Pdlim5 PDZ and LIM domain protein 5 in Rattus norvegicus

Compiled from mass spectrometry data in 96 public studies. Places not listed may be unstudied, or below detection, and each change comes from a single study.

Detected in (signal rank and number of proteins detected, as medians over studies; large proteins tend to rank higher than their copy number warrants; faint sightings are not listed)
- muscle [#69 of 1400 (1 study)]
- skeletal muscle [#98 of 2600 (2 studies, 57 to 140)]
- cardiomyocytes [#120 of 3500 (4 studies, 95 to 200)]
- atrial cardiomyocytes [#140 of 4400 (1 study)]
- plantaris muscle [#71 of 1100 (1 study)]
- tibialis anterior muscle [#64 of 640 (1 study)]
- heart left ventricle [#150 of 2800 (3 studies, 110 to 170)]
- heart ventricle [#130 of 2100 (1 study)]
- left atrium [#260 of 5600 (1 study)]
- cardiomyocyte-neuron co-culture [#180 of 2500 (1 study)]
- right atrium [#280 of 5700 (1 study)]
- heart [#170 of 2100 (13 studies, middle half 150 to 180)]
- primitive heart tube [#330 of 7100 (1 study)]
- cardiac fibroblasts [#210 of 2800 (1 study)]
- right ventricle [#260 of 3200 (2 studies, 110 to 400)]
- bone marrow mesenchymal stromal cells [#420 of 7300 (1 study)]
- left ventricle [#460 of 5400 (1 study)]
- gastrocnemius muscle [#130 of 400 (1 study)]
- astrocytes [#310 of 2200 (2 studies, 280 to 340)]
- Sertoli cells [#480 of 4400 (1 study)]
- neurointermediate lobe of pituitary [#760 of 7400 (2 studies, 750 to 770)]
- oligodendrocyte precursor cells [#590 of 3400 (1 study)]
- cultured neuronal cells [#940 of 6300 (1 study)]
- NR8383 macrophages [#460 of 1300 (1 study)]
- biotube graft [#540 of 1600 (1 study)]
- lung [#980 of 5100 (3 studies, 920 to 1500)]
- C6 cells [#460 of 1100 (2 studies, 430 to 480)]
- colon [#650 of 1800 (1 study)]
- glomerulus [#1200 of 6200 (1 study)]
- NR8383 cells [#960 of 3700 (2 studies, 470 to 1400)]
- spleen [#840 of 2600 (1 study)]
- heart primordium [#1500 of 7200 (1 study)]
- submandibular gland [#1200 of 4700 (1 study)]
- liver [#1100 of 3500 (10 studies, middle half 1000 to 1300)]
- ependymal cells [#640 of 1100 (1 study)]
- bronchoalveolar lavage fluid [#640 of 1100 (1 study)]
- cochlea [#870 of 2000 (1 study)]
- R28 cells [#1300 of 4200 (1 study)]
- thymus [#1300 of 3800 (1 study)]
- kidney [#1300 of 4000 (6 studies, 1100 to 2500)]
- lateral septum [#1400 of 3800 (1 study)]
- brain [#1400 of 3600 (4 studies, 470 to 2600)]
- prostate [#1500 of 3900 (1 study)]
- cortical neurons [#1500 of 3300 (2 studies, 1200 to 1800)]
- visual cortex [#1100 of 1900 (1 study)]
- urine [#1200 of 1900 (1 study)]
- kidney tubules [#2200 of 5900 (1 study)]
- hippocampus [#2100 of 5200 (6 studies, 1200 to 2700)]
- INS-1 cells [#2000 of 5000 (1 study)]
- PC12 cells [#1800 of 3600 (3 studies, 280 to 1800)]
- primary hepatocytes [#1400 of 2200 (1 study)]
- ovary [#1600 of 2400 (1 study)]
- frontal cortex [#2500 of 5800 (2 studies, 1500 to 3500)]
- nucleus accumbens [#2600 of 5900 (2 studies, 2300 to 2900)]
- spinal cord [#2600 of 5500 (4 studies, 1500 to 3400)]
- cerebellar white matter [#2400 of 4900 (1 study)]
- neocortex [#2000 of 3300 (1 study)]
- medial amygdala [#2500 of 4500 (1 study)]
- cerebellum molecular layer [#2700 of 5100 (1 study)]
- testis [#2600 of 4400 (2 studies, 1900 to 3300)]
- trigeminal ganglion [#2900 of 4800 (1 study)]
- spermatids [#2900 of 4200 (1 study)]
- medial prefrontal cortex [#3000 of 4500 (1 study)]
- INS-1E cells [#6200 of 10000 (1 study)]

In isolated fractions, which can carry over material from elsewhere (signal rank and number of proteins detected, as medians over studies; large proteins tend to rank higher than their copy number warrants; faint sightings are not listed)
- cardiomyocytes, membranes and myofilaments [#240 of 1500 (1 study)]
- PC12 cells, culture medium [#520 of 1900 (1 study)]
- cultured neuronal cells, culture medium [#730 of 2900 (1 study)]
- L6 myoblasts, membranes [#1200 of 6200 (1 study)]

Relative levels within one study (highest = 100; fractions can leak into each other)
- skeletal muscle 100, heart 49, spleen 3, lung 2, down to testis 1
- skeletal muscle 100, kidney 5, lung 5, testis 1
- tumor cell spheroids 100, microvascular fragment spheroids 42, angiotumoroids 22
- fractions of INS-1E cells: cytoplasm 100, nucleus 58, whole 33, membranes 15

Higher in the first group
- heart tissue of rats | 15 days vs day of myocardial infarction, untreated | 1.5x (n=3)

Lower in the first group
- angiotumoroids of primary rat breast tumor cells co-cultured with adipose-derived microvascular fragments in low-attachment culture vs spheroids of primary rat breast tumor cells grown in low-attachment culture | angiotumoroid (tumor cells plus microvascular fragments) vs tumor cell spheroid | 4x (n=4)
- angiotumoroids of primary rat breast tumor cells co-cultured with adipose-derived microvascular fragments in low-attachment culture vs spheroids of rat adipose-derived microvascular fragments grown in low-attachment culture | angiotumoroid (tumor cells plus microvascular fragments) vs microvascular fragment spheroid | 1.8x (n=4)
- membrane-enriched fraction of rat L6 myoblast cell line differentiated into myotubes | 3 days of differentiation vs undifferentiated myoblasts | 1.4x (n=3)
- membrane-enriched fraction of rat L6 myoblast cell line differentiated into myotubes | 7-day myotubes vs undifferentiated myoblasts | 1.9x (n=3)
- primary oligodendrocyte precursor cells from neonatal rat cortex, differentiated in culture | 6 days of differentiation vs undifferentiated | 1.9x (n=2)
- primary cells from DMBA-induced mammary tumours of female Wistar rats, expanded in culture | 3D spheroid culture vs 2D monolayer culture | 1.9x (n=5)

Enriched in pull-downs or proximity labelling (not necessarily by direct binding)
- anti-AKAP2 immunoprecipitations from primary rat cardiac fibroblasts | AKAP2 immunoprecipitation vs control IgG | 50x (n=3)
- streptavidin pull-downs of biotinylated proteins from neonatal rat ventricular cardiomyocytes expressing BioID2 | Cypher-BioID2 pull-down vs BioID2 alone | 4.3x (n=3)

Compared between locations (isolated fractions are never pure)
- femoral bone tissue of rats | defect callus with scaffold vs contralateral bone, diabetic rats, 21 days | 2x higher (n=4)
- Rattus norvegicus INS-1E cells | cytoplasm vs total lysate | 2.3x higher (n=3)
- Rattus norvegicus | tubules vs glomeruli, after ex vivo perifusion | 2.7x lower (n=3)
- heart tissue of rats | left atrium vs left ventricle | 1.7x higher (n=3)
- Rattus norvegicus | skeletal muscle vs liver, both fresh frozen | 97x higher (n=4)
- Rattus norvegicus | skeletal muscle vs heart | 2.5x higher (n=8, technical repeats)
- Rattus norvegicus | leg muscle vs kidney | 21x higher (n=4)
- Rattus norvegicus | testis vs liver, both fresh frozen | 3.1x lower (n=4)
- Rattus norvegicus | testis vs kidney | 3.3x lower (n=4)